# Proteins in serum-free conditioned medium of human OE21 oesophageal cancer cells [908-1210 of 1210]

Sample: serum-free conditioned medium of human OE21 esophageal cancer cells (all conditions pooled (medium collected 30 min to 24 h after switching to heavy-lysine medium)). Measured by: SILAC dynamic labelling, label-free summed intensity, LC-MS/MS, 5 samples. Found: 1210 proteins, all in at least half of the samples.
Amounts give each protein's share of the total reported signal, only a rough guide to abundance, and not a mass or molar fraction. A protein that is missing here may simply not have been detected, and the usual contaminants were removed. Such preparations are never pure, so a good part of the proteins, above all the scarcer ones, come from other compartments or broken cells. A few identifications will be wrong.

rank	gene	protein_name	abundance (ppm)	detected_in	usual_location
908	CD2BP2	CD2 antigen cytoplasmic tail-binding protein 2	56	5/5	cytoplasm and nucleus
909	SEC23B	Protein transport protein Sec23B	56	5/5	cytoplasmic vesicle and copii-coated vesicle membrane
910	OXSR1	Serine/threonine-protein kinase OSR1	56	5/5	cytoplasm
911	NAP1L1	Nucleosome assembly protein 1-like 1	55	5/5	nucleus and melanosome
912	DBR1	Lariat debranching enzyme	55	5/5	nucleus
913	DCTN1	Dynactin subunit 1	54	4/5	cytoplasm and cytoskeleton
914	EXOSC2	Exosome complex component RRP4	54	4/5	cytoplasm and nucleus
915	LGALS1	Galectin-1	53	4/5	secreted and extracellular space
916	CLU	Clusterin	53	3/5	secreted and cytoplasm
917	EXOSC8	Exosome complex component RRP43	53	4/5	cytoplasm and nucleus
918	CTNNB1	Catenin beta-1	52	5/5	cytoplasm and nucleus
919	SNRPA1	U2 small nuclear ribonucleoprotein A'	52	5/5	nucleus
920	PSMD11	26S proteasome non-ATPase regulatory subunit 11	52	5/5	nucleus and cytoplasm
921	YY1	Transcriptional repressor protein YY1	52	5/5	nucleus
922	ADSL	Adenylosuccinate lyase	52	3/5	
923	JAG1	Protein jagged-1	52	4/5	membrane and cell membrane
924	PDLIM7	PDZ and LIM domain protein 7	52	4/5	cytoplasm and cytoskeleton
925	DDX42	ATP-dependent RNA helicase DDX42	51	5/5	cytoplasm and nucleus
926	U2AF1	Splicing factor U2AF 35 kDa subunit	51	4/5	nucleus
927	SEC24C	Protein transport protein Sec24C	51	5/5	cytoplasmic vesicle and copii-coated vesicle membrane
928	TIGAR	Fructose-2,6-bisphosphatase TIGAR	50	4/5	cytoplasm and nucleus
929	ALDOC	Fructose-bisphosphate aldolase C	50	3/5	
930	UBE2V2/UBE2V1	Ubiquitin-conjugating enzyme E2 variant 2	50	5/5	
931	DYNC1LI2	Cytoplasmic dynein 1 light intermediate chain 2	49	5/5	cytoplasm and cytoskeleton
932	CSTF2	Cleavage stimulation factor subunit 2	49	4/5	nucleus
933	PLPBP	Pyridoxal phosphate homeostasis protein	49	4/5	
934	SNX3	Sorting nexin-3	49	5/5	early endosome and cytoplasmic vesicle
935	TLN1	Talin-1	49	3/5	cell projection and ruffle membrane
936	BZW1	eIF5-mimic protein 2	48	4/5	
937	SNX5	Sorting nexin-5	48	5/5	endosome and early endosome
938	RTF1	RNA polymerase-associated protein RTF1 homolog	48	3/5	nucleus and nucleoplasm
939	SEPTIN8	Septin-8	48	4/5	cytoplasm and cytoskeleton
940	TRA2A	Transformer-2 protein homolog alpha	48	5/5	nucleus
941	DKC1	H/ACA ribonucleoprotein complex subunit DKC1	48	3/5	nucleus and nucleolus
942	DEK	Protein DEK	48	4/5	nucleus
943	IRF2BP2	Interferon regulatory factor 2-binding protein 2	47	5/5	cytoplasm and nucleus
944	HYOU1	Hypoxia up-regulated protein 1	47	5/5	endoplasmic reticulum
945	DHX16	Pre-mRNA-splicing factor ATP-dependent RNA helicase DHX16	47	4/5	nucleus and nucleoplasm
946	LSM14B	Protein LSM14 homolog B	47	5/5	cytoplasm and cytoplasmic ribonucleoprotein granule
947	RBBP5	Retinoblastoma-binding protein 5	47	3/5	nucleus
948	AIMP2	Aminoacyl tRNA synthase complex-interacting multifunctional protein 2	47	3/5	cytoplasm and cytosol
949	IGF2BP2	Insulin-like growth factor 2 mRNA-binding protein 2	47	3/5	nucleus and cytoplasm
950	PRDX4	Peroxiredoxin-4	47	5/5	cytoplasm and endoplasmic reticulum
951	ILKAP	Integrin-linked kinase-associated serine/threonine phosphatase 2C	47	5/5	cytoplasm
952	PLIN3	Perilipin-3	46	5/5	lipid droplet and endosome membrane
953	CDC5L	Cell division cycle 5-like protein	46	3/5	nucleus and cytoplasm
954	SERF2	Small EDRK-rich factor 2	46	3/5	
955	PRPF8	Pre-mRNA-processing-splicing factor 8	46	5/5	nucleus
956	NOP58	Nucleolar protein 58	46	4/5	nucleus and nucleolus
957	MFAP1	Microfibrillar-associated protein 1	46	3/5	nucleus
958	PDLIM4	PDZ and LIM domain protein 4	46	5/5	cytoplasm and cytoskeleton
959	AHCYL1	S-adenosylhomocysteine hydrolase-like protein 1	45	5/5	endoplasmic reticulum and cytoplasm
960	CSTF3	Cleavage stimulation factor subunit 3	45	4/5	nucleus
961	C9orf78	Splicing factor C9orf78	45	4/5	nucleus and chromosome
962	EIF1AX	Eukaryotic translation initiation factor 1A, X-chromosomal	45	4/5	cytoplasm
963	YTHDF3/YTHDF1	YTH domain-containing family protein 3	45	4/5	cytoplasm and cytosol
964	ESF1	ESF1 homolog	45	3/5	nucleus and nucleolus
965	LEO1	RNA polymerase-associated protein LEO1	44	4/5	nucleus
966	LIN7C/LIN7A	Protein lin-7 homolog C	44	5/5	cell membrane and basolateral cell membrane
967	KLC1	Kinesin light chain 1	44	4/5	cell projection and growth cone
968	CDK1	Cyclin-dependent kinase 1	43	3/5	nucleus and cytoplasm
969	AKR1C1	Aldo-keto reductase family 1 member C1	43	5/5	cytoplasm and cytosol
970	TRMT6	tRNA (adenine(58)-N(1))-methyltransferase non-catalytic subunit TRM6	43	4/5	nucleus
971	DIAPH1	Protein diaphanous homolog 1	42	5/5	cell membrane and cell projection
972	RPS13	Small ribosomal subunit protein uS15	42	4/5	cytoplasm and nucleus
973	PSMB3	Proteasome subunit beta type-3	42	5/5	cytoplasm and nucleus
974	STK24	Serine/threonine-protein kinase 24	42	3/5	cytoplasm and nucleus
975	YWHAG	14-3-3 protein gamma	42	3/5	cytoplasm and cytosol
976	ATP6V1C1	V-type proton ATPase subunit C 1	42	5/5	cytoplasmic vesicle and secretory vesicle
977	RHOC	Rho-related GTP-binding protein RhoC	41	4/5	cell membrane and cleavage furrow
978	HGS	Hepatocyte growth factor-regulated tyrosine kinase substrate	41	5/5	cytoplasm and early endosome membrane
979	RPS26/RPS26P11	Small ribosomal subunit protein eS26	41	4/5	cytoplasm and cytosol
980	DDX23	Probable ATP-dependent RNA helicase DDX23	41	4/5	nucleus and chromosome
981	CSTF1	Cleavage stimulation factor subunit 1	41	4/5	nucleus
982	TERF2IP	Telomeric repeat-binding factor 2-interacting protein 1	40	5/5	nucleus and cytoplasm
983	SUPT6H	Transcription elongation factor SPT6	40	5/5	nucleus
984	ZMAT2	Zinc finger matrin-type protein 2	40	5/5	nucleus
985	GPX2	Glutathione peroxidase 2	40	4/5	cytoplasm and cytosol
986	ITGB4	Integrin beta-4	40	4/5	cell membrane and cell junction
987	RPAP3	RNA polymerase II-associated protein 3	39	4/5	
988	HNRNPH2	Heterogeneous nuclear ribonucleoprotein H2	39	5/5	nucleus and nucleoplasm
989	DDB1	DNA damage-binding protein 1	39	4/5	cytoplasm and nucleus
990	CDC73	Parafibromin	39	5/5	nucleus
991	ATP6V1B2	V-type proton ATPase subunit B, brain isoform	39	4/5	apical cell membrane and melanosome
992	SART3	Spliceosome associated factor 3, U4/U6 recycling protein	39	4/5	nucleus and nucleoplasm
993	VTA1	Vacuolar protein sorting-associated protein VTA1 homolog	39	4/5	cytoplasm and endosome membrane
994	EXOSC7	Exosome complex component RRP42	39	3/5	nucleus and nucleolus
995	CCNT1	Cyclin-T1	39	5/5	nucleus
996	NAPG	Gamma-soluble NSF attachment protein	38	5/5	membrane and Golgi
997	USO1	General vesicular transport factor p115	38	5/5	cytoplasm and cytosol
998	SAP30BP	SAP30-binding protein	38	4/5	nucleus
999	BCCIP	BRCA2 and CDKN1A-interacting protein	38	4/5	nucleus and cytoplasm
1000	TBCE	Tubulin-specific chaperone E	38	5/5	cytoplasm and cytoskeleton
1001	DNAJC2	DnaJ homolog subfamily C member 2	38	5/5	nucleus and cytoplasm
1002	PTPN6	Tyrosine-protein phosphatase non-receptor type 6	38	5/5	cytoplasm and nucleus
1003	SLC3A2	Amino acid transporter heavy chain SLC3A2	38	5/5	apical cell membrane and cell membrane
1004	NCAPD2	Condensin complex subunit 1	38	5/5	nucleus and cytoplasm
1005	UBA3	NEDD8-activating enzyme E1 catalytic subunit	38	5/5	
1006	TPD52L2	Tumor protein D54	38	5/5	
1007	PSIP1	PC4 and SFRS1-interacting protein	37	5/5	nucleus
1008	DYNLRB1	Dynein light chain roadblock-type 1	37	5/5	cytoplasm and cytoskeleton
1009	PPM1G	Protein phosphatase 1G	37	5/5	cytoplasm and membrane
1010	STRN	Striatin	36	5/5	cytoplasm and membrane
1011	BZW2	eIF5-mimic protein 1	36	5/5	cytoplasm
1012	TSR1	Pre-rRNA-processing protein TSR1 homolog	36	3/5	nucleus and nucleolus
1013	ADAR	Double-stranded RNA-specific adenosine deaminase	36	4/5	cytoplasm and nucleus
1014	PGM2	Phosphopentomutase	36	3/5	cytoplasm and cytosol
1015	SLAIN2	SLAIN motif-containing protein 2	35	5/5	cytoplasm and cytoskeleton
1016	SPTBN2	Spectrin beta chain, non-erythrocytic 2	35	5/5	cytoplasm and cytoskeleton
1017	DRG1	Developmentally-regulated GTP-binding protein 1	35	4/5	nucleus and cytoplasm
1018	SEC31A	Protein transport protein Sec31A	35	5/5	cytoplasm and cytoplasmic vesicle
1019	STAT3	Signal transducer and activator of transcription 3	35	4/5	cytoplasm and nucleus
1020	SLFN5	Schlafen family member 5	34	4/5	
1021	CHMP4A	Charged multivesicular body protein 4a	34	3/5	cytoplasmic vesicle membrane and late endosome membrane
1022	SNRPG/SNRPGP15	Small nuclear ribonucleoprotein G	34	3/5	cytoplasm and cytosol
1023	CTPS1	CTP synthase 1	34	3/5	cytoplasm and cytosol
1024	PSMD6	26S proteasome non-ATPase regulatory subunit 6	34	5/5	
1025	PAPOLA	Poly(A) polymerase alpha	34	5/5	cytoplasm and nucleus
1026	UBE3A	Ubiquitin-protein ligase E3A	34	3/5	cytoplasm and nucleus
1027	GCN1	Stalled ribosome sensor GCN1	34	5/5	cytoplasm
1028	ACTB	Actin, cytoplasmic 1	34	4/5	cytoplasm and cytoskeleton
1029	PDCL3	Phosducin-like protein 3	34	4/5	cytoplasm and perinuclear region
1030	STAM	Signal transducing adapter molecule 1	33	5/5	cytoplasm and early endosome membrane
1031	ALYREF	THO complex subunit 4	33	3/5	nucleus and cytoplasm
1032	CYCS	Cytochrome c	33	3/5	mitochondrion
1033	GPHN	Gephyrin	33	5/5	postsynaptic cell membrane and cell membrane
1034	OSBP	Oxysterol-binding protein 1	33	4/5	cytoplasm and cytosol
1035	ECM1	Extracellular matrix protein 1	33	4/5	secreted and extracellular space
1036	F11R	Junctional adhesion molecule A	33	5/5	cell junction and tight junction
1037	XPNPEP1	Xaa-Pro aminopeptidase 1	32	5/5	cytoplasm and cytosol
1038	HTATSF1	17S U2 SnRNP complex component HTATSF1	32	4/5	nucleus and chromosome
1039	BYSL	Bystin	32	3/5	cytoplasm and nucleus
1040	DDX46	Probable ATP-dependent RNA helicase DDX46	32	3/5	nucleus and cajal body
1041	ABCF2	ATP-binding cassette sub-family F member 2	31	4/5	
1042	MANF	Mesencephalic astrocyte-derived neurotrophic factor	31	4/5	secreted and endoplasmic reticulum
1043	LSM14A	Protein LSM14 homolog A	31	4/5	cytoplasm and p-body
1044	FAM120A	Constitutive coactivator of PPAR-gamma-like protein 1	31	4/5	cytoplasm and cell membrane
1045	SVIL	Supervillin	31	4/5	cell membrane and cytoplasm
1046	CNDP2	Cytosolic non-specific dipeptidase	31	5/5	cytoplasm
1047	RAP1B/RAP1BL/RAP1A	Ras-related protein Rap-1b	30	3/5	cell membrane and cytoplasm
1048	SUCLG2	Succinate--CoA ligase [GDP-forming] subunit beta, mitochondrial	30	4/5	mitochondrion
1049	POLR2C	DNA-directed RNA polymerase II subunit RPB3	30	5/5	nucleus
1050	MSH6	DNA mismatch repair protein Msh6	30	4/5	nucleus and chromosome
1051	SNRNP40	U5 small nuclear ribonucleoprotein 40 kDa protein	29	3/5	nucleus
1052	RB1	Retinoblastoma-associated protein	29	3/5	nucleus and cytoplasm
1053	TWF2	Twinfilin-2	29	3/5	cytoplasm and cytoskeleton
1054	SEH1L	Nucleoporin SEH1	29	4/5	chromosome and centromere
1055	KLK10	Kallikrein-10	29	3/5	secreted
1056	TPM1	Tropomyosin alpha-1 chain	28	4/5	cytoplasm and cytoskeleton
1057	RRP15	RRP15-like protein	28	4/5	
1058	LIMS1	LIM and senescent cell antigen-like-containing domain protein 1	28	4/5	cell junction and focal adhesion
1059	PLAT	Tissue-type plasminogen activator	27	3/5	secreted and extracellular space
1060	SRP72	Signal recognition particle subunit SRP72	27	4/5	cytoplasm and endoplasmic reticulum
1061	PRPSAP2	Phosphoribosyl pyrophosphate synthase-associated protein 2	27	3/5	
1062	SHMT1	Serine hydroxymethyltransferase, cytosolic	27	3/5	cytoplasm
1063	EIF2B5	Translation initiation factor eIF2B subunit epsilon	27	3/5	cytoplasm and cytosol
1064	CWF19L1	CWF19-like protein 1	27	3/5	
1065	CCDC124	Coiled-coil domain-containing protein 124	27	5/5	cytoplasm and cytoskeleton
1066	PAF1	RNA polymerase II-associated factor 1 homolog	26	4/5	nucleus
1067	GDI1	Rab GDP dissociation inhibitor alpha	26	3/5	cytoplasm and Golgi
1068	ARPP19	cAMP-regulated phosphoprotein 19	26	4/5	cytoplasm
1069	FARSA	Phenylalanine--tRNA ligase alpha subunit	26	4/5	cytoplasm
1070	PLRG1	Pleiotropic regulator 1	26	3/5	nucleus
1071	WBP11	WW domain-binding protein 11	26	3/5	nucleus and cytoplasm
1072	WRNIP1	ATPase WRNIP1	26	3/5	nucleus and cytoplasm
1073	RTCA	RNA 3'-terminal phosphate cyclase	25	4/5	nucleus and nucleoplasm
1074	QKI	KH domain-containing RNA-binding protein QKI	25	3/5	nucleus and cytoplasm
1075	EPS8	Epidermal growth factor receptor kinase substrate 8	25	5/5	cytoplasm and cell cortex
1076	PLAUR	Urokinase plasminogen activator surface receptor	25	3/5	cell membrane and cell projection
1077	PTPN11	Tyrosine-protein phosphatase non-receptor type 11	25	4/5	cytoplasm and nucleus
1078	NELFE	Negative elongation factor E	25	3/5	nucleus and chromosome
1079	RBM22	Pre-mRNA-splicing factor RBM22	25	3/5	nucleus and cytoplasm
1080	PCMT1	Protein-L-isoaspartate(D-aspartate) O-methyltransferase	25	3/5	cytoplasm and cytosol
1081	MTPN	Myotrophin	24	3/5	cytoplasm and nucleus
1082	CFL2	Cofilin-2	24	5/5	nucleus and cytoplasm
1083	KPNB1	Importin subunit beta-1	24	3/5	cytoplasm and nucleus
1084	SOX2	Transcription factor SOX-2	24	4/5	nucleus and cytoplasm
1085	PALLD	Palladin	24	3/5	cytoplasm and cytoskeleton
1086	SRXN1	Sulfiredoxin-1	24	4/5	cytoplasm
1087	TXNDC9	Thioredoxin domain-containing protein 9	23	5/5	cytoplasm and nucleus
1088	TOR1AIP1	Torsin-1A-interacting protein 1	22	3/5	nucleus
1089	PFKL	ATP-dependent 6-phosphofructokinase, liver type	22	4/5	cytoplasm
1090	MBNL1/MBNL2/MBNL3	Muscleblind-like protein 1	22	5/5	nucleus and cytoplasm
1091	COMT	Catechol O-methyltransferase	22	3/5	cytoplasm and cell membrane
1092	CCAR2	Cell cycle and apoptosis regulator protein 2	22	3/5	nucleus and cytoplasm
1093	OSTF1	Osteoclast-stimulating factor 1	22	5/5	cytoplasm
1094	FUBP3	Far upstream element-binding protein 3	22	3/5	nucleus
1095	YAP1	Transcriptional coactivator YAP1	22	5/5	cytoplasm and nucleus
1096	RELA	Transcription factor p65	22	5/5	nucleus and cytoplasm
1097	CHMP1B	Charged multivesicular body protein 1b	22	3/5	cytoplasm and cytosol
1098	THUMPD1	THUMP domain-containing protein 1	21	4/5	
1099	ZNF185	Zinc finger protein 185	21	4/5	cytoplasm and cytoskeleton
1100	CUL3	Cullin-3	21	3/5	nucleus and Golgi
1101	TIA1	Cytotoxic granule associated RNA binding protein TIA1	21	5/5	nucleus and cytoplasm
1102	GSTM2	Glutathione S-transferase Mu 2	21	3/5	cytoplasm
1103	POLR2A	DNA-directed RNA polymerase II subunit RPB1	21	4/5	nucleus and cytoplasm
1104	NENF	Neudesin	21	3/5	secreted and extracellular space
1105	YME1L1	ATP-dependent zinc metalloprotease YME1L1	21	4/5	mitochondrion
1106	HMCES	Abasic site processing protein HMCES	21	3/5	chromosome
1107	NUDCD2	NudC domain-containing protein 2	21	3/5	chromosome and centromere
1108	COPS6	COP9 signalosome complex subunit 6	21	4/5	nucleus and cytoplasm
1109	ENY2	Transcription and mRNA export factor ENY2	20	4/5	nucleus and nucleoplasm
1110	ZC3H4	Zinc finger CCCH domain-containing protein 4	20	5/5	chromosome
1111	THRAP3	Thyroid hormone receptor-associated protein 3	20	3/5	nucleus and nucleoplasm
1112	CGN	Cingulin	20	5/5	cell junction and tight junction
1113	DDX27	Probable ATP-dependent RNA helicase DDX27	20	3/5	nucleus and nucleolus
1114	SNX12	Sorting nexin-12	20	4/5	membrane
1115	PSME3IP1	PSME3-interacting protein	19	5/5	nucleus
1116	GLO1	Lactoylglutathione lyase	19	3/5	
1117	COX4I1	Cytochrome c oxidase subunit 4 isoform 1, mitochondrial	19	3/5	mitochondrion
1118	CFH	Complement factor H	19	3/5	secreted
1119	JMJD6	Bifunctional arginine demethylase and lysyl-hydroxylase JMJD6	18	3/5	nucleus and nucleoplasm
1120	SEC23A	Protein transport protein Sec23A	18	5/5	cytoplasmic vesicle and copii-coated vesicle membrane
1121	USP15	Ubiquitin carboxyl-terminal hydrolase 15	18	4/5	cytoplasm and nucleus
1122	PRKRA	Interferon-inducible double-stranded RNA-dependent protein kinase activator A	18	3/5	cytoplasm and perinuclear region
1123	NCK1/NCK2	SH2/SH3 adapter protein NCK1	18	4/5	cytoplasm and endoplasmic reticulum
1124	FERMT1	Fermitin family homolog 1	18	3/5	cytoplasm and cytoskeleton
1125	CHD1L	Chromodomain-helicase-DNA-binding protein 1-like	18	3/5	nucleus and chromosome
1126	ETFA	Electron transfer flavoprotein subunit alpha, mitochondrial	18	3/5	mitochondrion
1127	LSM8	U6 snRNA-associated Sm-like protein LSm8	18	3/5	nucleus
1128	CCS	Copper chaperone for superoxide dismutase	18	3/5	cytoplasm
1129	PPP1R14B	Protein phosphatase 1 regulatory subunit 14B	17	4/5	cytoplasm
1130	PREP	Prolyl endopeptidase	17	4/5	cytoplasm
1131	CFDP1	Craniofacial development protein 1	17	4/5	chromosome and centromere
1132	EMG1	Ribosomal RNA small subunit methyltransferase NEP1	16	4/5	nucleus and nucleolus
1133	NUCB2	Nucleobindin-2	16	4/5	Golgi and membrane
1134	MRTO4	mRNA turnover protein 4 homolog	16	3/5	nucleus and nucleolus
1135	FOXK1	Forkhead box protein K1	16	5/5	nucleus and cytoplasm
1136	RAB5C	Ras-related protein Rab-5C	16	5/5	cell membrane and early endosome membrane
1137	POLE3	DNA polymerase epsilon subunit 3	16	4/5	nucleus
1138	CHLSN	Protein cholesin	16	3/5	secreted
1139	NCAPH	Condensin complex subunit 2	16	4/5	nucleus and cytoplasm
1140	RAB1A	Ras-related protein Rab-1A	16	3/5	Golgi and endoplasmic reticulum
1141	BOP1	Ribosome biogenesis protein BOP1	16	4/5	nucleus and nucleolus
1142	RTRAF	RNA transcription, translation and transport factor protein	15	3/5	nucleus and cytoplasm
1143	RPRD1B	Regulation of nuclear pre-mRNA domain-containing protein 1B	15	3/5	nucleus
1144	SAP18	Histone deacetylase complex subunit SAP18	15	3/5	nucleus and cytoplasm
1145	PRKAR2A	cAMP-dependent protein kinase type II-alpha regulatory subunit	15	3/5	cytoplasm and cell membrane
1146	MAPRE2	Microtubule-associated protein RP/EB family member 2	15	3/5	cytoplasm and cytoskeleton
1147	ITPA	Inosine triphosphate pyrophosphatase	15	3/5	cytoplasm
1148	PTMS	Parathymosin	15	3/5	
1149	METTL13	eEF1A lysine and N-terminal methyltransferase	14	3/5	cytoplasm and nucleus
1150	CPSF1	Cleavage and polyadenylation specificity factor subunit 1	14	4/5	nucleus and nucleoplasm
1151	GTF2B	Transcription initiation factor IIB	14	3/5	nucleus and chromosome
1152	VRK1	Serine/threonine-protein kinase VRK1	14	3/5	nucleus and cytoplasm
1153	RNASEH2B	Ribonuclease H2 subunit B	14	3/5	nucleus
1154	EHD4	EH domain-containing protein 4	13	3/5	early endosome membrane and recycling endosome membrane
1155	UBLCP1	Ubiquitin-like domain-containing CTD phosphatase 1	13	3/5	nucleus
1156	ERC1	ELKS/Rab6-interacting/CAST family member 1	13	3/5	cytoplasm and cytoskeleton
1157	REL	Proto-oncogene c-Rel	13	3/5	nucleus
1158	UBA6	Ubiquitin-like modifier-activating enzyme 6	13	3/5	
1159	CDK6	Cyclin-dependent kinase 6	13	3/5	cytoplasm and nucleus
1160	QRICH1	Transcriptional regulator QRICH1	13	4/5	nucleus and cytoplasm
1161	SETD3	Actin-histidine N-methyltransferase	12	5/5	cytoplasm and nucleus
1162	PPP1R13L	RelA-associated inhibitor	12	5/5	cytoplasm and nucleus
1163	EVPL	Envoplakin	12	3/5	cell junction and desmosome
1164	CBS	Cystathionine beta-synthase	12	3/5	cytoplasm and nucleus
1165	SCOC	Short coiled-coil protein	12	4/5	Golgi and cytoplasm
1166	TBCC	Tubulin-specific chaperone C	12	3/5	cytoplasm
1167	LHPP	Phospholysine phosphohistidine inorganic pyrophosphate phosphatase	11	3/5	cytoplasm and nucleus
1168	SNX9	Sorting nexin-9	11	3/5	cytoplasmic vesicle membrane and cell membrane
1169	RPUSD2	Pseudouridylate synthase RPUSD2	11	3/5	
1170	COPS5	COP9 signalosome complex subunit 5	11	3/5	cytoplasm and cytosol
1171	RPL19	Large ribosomal subunit protein eL19	11	5/5	cytoplasm
1172	PITPNA	Phosphatidylinositol transfer protein alpha isoform	11	5/5	cytoplasm and nucleus
1173	S100A14	Protein S100-A14	10	5/5	cytoplasm
1174	VDAC2	Non-selective voltage-gated ion channel VDAC2	10	3/5	mitochondrion and membrane
1175	DERA	Deoxyribose-phosphate aldolase	10	3/5	cytoplasm and cytoplasmic granule
1176	LARP7	La-related protein 7	9.6	3/5	nucleus and nucleoplasm
1177	SRP68	Signal recognition particle subunit SRP68	9.5	4/5	cytoplasm and nucleus
1178	REPS1	RalBP1-associated Eps domain-containing protein 1	9.5	3/5	membrane and clathrin-coated pit
1179	PPP1R10	Serine/threonine-protein phosphatase 1 regulatory subunit 10	9.5	4/5	nucleus and chromosome
1180	WASHC2A	WASH complex subunit 2A	9.4	5/5	early endosome membrane and cell membrane
1181	SREK1	Splicing regulatory glutamine/lysine-rich protein 1	9.2	4/5	nucleus
1182	SMARCC2/SMARCC1	SWI/SNF complex subunit SMARCC2	9	3/5	nucleus
1183	HSPA14	Heat shock 70 kDa protein 14	9	4/5	cytoplasm and cytosol
1184	SNAP29	Synaptosomal-associated protein 29	8.8	4/5	cytoplasm and Golgi
1185	DRG2	Developmentally-regulated GTP-binding protein 2	8.8	3/5	nucleus and cytoplasm
1186	ARFGAP2	ADP-ribosylation factor GTPase-activating protein 2	8.6	3/5	cytoplasm and Golgi
1187	NIFK	MKI67 FHA domain-interacting nucleolar phosphoprotein	8.4	3/5	nucleus and nucleolus
1188	UTP14A	U3 small nucleolar RNA-associated protein 14 homolog A	8.2	3/5	nucleus and nucleolus
1189	SPIN1	Spindlin-1	8.2	3/5	nucleus and nucleolus
1190	LARP1	La-related protein 1	8.1	3/5	cytoplasm and cytoplasmic granule
1191	RAB21	Ras-related protein Rab-21	8.1	4/5	endoplasmic reticulum and Golgi
1192	POLR1A	DNA-directed RNA polymerase I subunit RPA1	7.9	3/5	nucleus and nucleolus
1193	NELFB	Negative elongation factor B	7.8	4/5	nucleus
1194	SAMD9	Sterile alpha motif domain-containing protein 9	7.8	3/5	cytoplasm
1195	EFNB2	Ephrin-B2	7.6	3/5	cell membrane and cell junction
1196	UAP1	UDP-N-acetylhexosamine pyrophosphorylase	7.3	3/5	cytoplasm and cytosol
1197	PKN2	Serine/threonine-protein kinase N2	6.4	3/5	cytoplasm and nucleus
1198	PPP2R5D	Serine/threonine-protein phosphatase 2A 56 kDa regulatory subunit delta isoform	6.2	4/5	cytoplasm and nucleus
1199	MMP10	Stromelysin-2	6.1	3/5	secreted and extracellular space
1200	CLUH	Clustered mitochondria protein homolog	5.9	3/5	cytoplasm and cytoplasmic granule
1201	SNW1	SNW domain-containing protein 1	5.8	3/5	nucleus
1202	NUDCD1	NudC domain-containing protein 1	5.7	3/5	cytoplasm and nucleus
1203	ACO2	Aconitate hydratase, mitochondrial	5.6	4/5	mitochondrion
1204	GTF2E1	General transcription factor IIE subunit 1	5.5	4/5	nucleus
1205	ECHS1	Enoyl-CoA hydratase, mitochondrial	5.4	3/5	mitochondrion
1206	SIN3A	Paired amphipathic helix protein Sin3a	5	4/5	nucleus and nucleolus
1207	MAP7D1	MAP7 domain-containing protein 1	4.5	3/5	cytoplasm and cytoskeleton
1208	SMS	Spermine synthase	3	3/5	
1209	DHX38	Pre-mRNA-splicing factor ATP-dependent RNA helicase PRP16	2.8	3/5	nucleus
1210	ZFYVE19	Abscission/NoCut checkpoint regulator	2.6	4/5	cytoplasm and cytoskeleton